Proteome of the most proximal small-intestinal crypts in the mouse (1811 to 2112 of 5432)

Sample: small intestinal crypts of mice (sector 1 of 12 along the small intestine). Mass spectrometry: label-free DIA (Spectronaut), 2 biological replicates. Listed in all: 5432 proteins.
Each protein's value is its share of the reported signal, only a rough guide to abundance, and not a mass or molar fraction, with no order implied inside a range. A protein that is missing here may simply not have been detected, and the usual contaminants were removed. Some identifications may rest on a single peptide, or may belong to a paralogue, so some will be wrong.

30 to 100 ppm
  Aacs
  Abcb7
  Abcc3
  Abcg2
  Acad10
  Acot2
  Acox1
  Acsf2
  Ada
  Adsl
  Ahcyl1
  Aimp2
  Akap1
  Alg8
  Anp32e
  Ap1g1
  Ap3b1
  Apmap
  Asl
  Asns
  Atp1b3
  Atp2a3
  Atp6v1a
  Auh
  Bax
  Baz1b
  Bcas2
  Bche
  Bcl7c
  Blmh
  Bola3
  Brix1
  Ca9
  Carhsp1
  Ccdc12
  Cdc73
  Cdk5rap3
  Cfap20
  Chmp1a
  Chp1
  Chpt1
  Cops4
  Cops5
  Cops8
  Coq3
  Cpped1
  Cpsf1
  Cul1
  Cwc15
  Cyp2c55
  Cyp2s1
  Cyp3a25
  Cyrib
  Cystm1
  Daam1
  Dcun1d1
  Degs2
  Dis3
  Dlg1
  Dmac1
  Dnajb12
  Dnajc11
  Dnajc7
  Dnajc8
  Dpp3
  Dpyd
  Ecpas
  Edf1
  Efl1
  Eif2s3x
  Eif5b
  Elovl1
  Emc2
  Emc7
  Emd
  Emg1
  Eml4
  Entpd5
  Epb41l2
  Ephb3
  Eps8l2
  Ethe1
  Exosc4
  Fam98b
  Farsa
  Fdxr
  Fuom
  Gale
  Galk2
  Gatad2b
  Get3
  Gfm2
  Ggt1
  Glb1
  Gmfb
  Gstt2
  Gusb
  Gzmb
  Hagh
  Hccs
  Hibadh
  Hibch
  Higd1a
  Hip1r
  Hmgb3
  Hmox2
  Hnrnpll
  Hsd17b8
  Hspa4l
  Idi1
  Igf2r
  Isoc1
  Isoc2a
  Itga2
  Itpa
  Kgd4
  Kiaa0319l
  Kyat3
  Lamtor4
  Lancl2
  Lars2
  Ldlr
  Lgals3
  Lig1
  Llgl2
  Lrba
  Lsm5
  Lsm7
  Lyn
  Lypla2
  Lyplal1
  Lyrm4
  Magi3
  Magoh
  Map4
  Mccc1
  Mia2
  Micu1
  Mix23
  Mme
  Morf4l2
  Mpc1
  Mrpl1
  Mrpl14
  Mrpl17
  Mrpl3
  Mrpl34
  Mrpl4
  Mrpl43
  Mrpl44
  Mrpl46
  Mrpl47
  Mrpl49
  Mrps2
  Mrps25
  Mrps27
  Mrps31
  Mrps35
  Mrps7
  Msh6
  Mt-Cyb
  Myo1c
  Naa50
  Ncstn
  Nedd4
  Nhp2
  Nit2
  Nktr
  Nop2
  Nucb2
  Nudt3
  Nup107
  Nup214
  Nup54
  Nup93
  Ostf1
  Otub1
  Pacsin2
  Paf1
  Pak1
  Parva
  Pdcd11
  Pdia5
  Pes1
  Pfdn1
  Pgm1
  Pigk
  Pip5k1b
  Pisd
  Pkp3
  Plekha7
  Plxnb2
  Pold2
  Poldip2
  Polr2h
  Polr2l
  Pon3
  Ppig
  Ppil1
  Ppm1g
  Ppp4c
  Ppp5c
  Ppp6c
  Prkar1a
  Prmt5
  Prpf3
  Prpf4
  Prrc2c
  Psip1
  Psmd8
  Ptges2
  Ptgfrn
  Pus1
  Pycr2
  Reg3g
  Rfc2
  Rhot1
  Rmdn3
  Rnf5
  Rpa2
  Rras2
  Rrp9
  Rrs1
  Rtn4ip1
  S100a11
  Scaf8
  Scamp3
  Scamp4
  Sco1
  Scpep1
  Sdf2l1
  Sdf4
  Sdhaf2
  Sec24a
  Sec62
  Septin5
  Sgpl1
  Skt
  Slc15a1
  Slc16a1
  Slc26a6
  Slc35c1
  Slc4a7
  Slc6a19
  Slc7a5
  Slmap
  Smc4
  Smpd2
  Snrpb2
  Snx2
  Sptlc2
  Srp54
  Srp68
  Srpk1
  Srpra
  Srrm1
  Srsf9
  Ssbp1
  Stim1
  Sult1d1
  Supt4h1a/Supt4h1b
  Supt5h
  Supv3l1
  Taco1
  Taok3
  Tbcb
  Tbl3
  Thoc6
  Thoc7
  Thyn1
  Timm17b
  Tmed3
  Tmem214
  Tmem254
  Tmem33
  Tmlhe
  Tnpo1
  Tomm20
  Tor1aip2
  Tpp2
  Trappc3
  Tspan3
  Tst
  Ubap2l
  Ube2d3
  Ubfd1
  Ubtf
  Ubxn1
  Ufc1
  Ugt1a1
  Unc45b
  Urod
  Usp15
  Utp14a
  Utp18
  Vamp8
  Yipf3
  Yipf5
  Zc3hav1
  Zcchc8
  Zdhhc13
  Znf326